GLYMA_08G224400 V-type proton ATPase catalytic subunit A in Glycine max [I1KVU0]

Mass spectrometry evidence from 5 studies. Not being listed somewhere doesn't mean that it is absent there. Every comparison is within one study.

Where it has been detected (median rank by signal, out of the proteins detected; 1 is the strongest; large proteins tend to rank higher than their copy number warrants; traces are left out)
  root | no. 86 of 5500 (1 study)
  leaf | no. 110 of 1900 (3 studies, 70 to 340)
  alternative protein food | no. 510 of 4300 (1 study)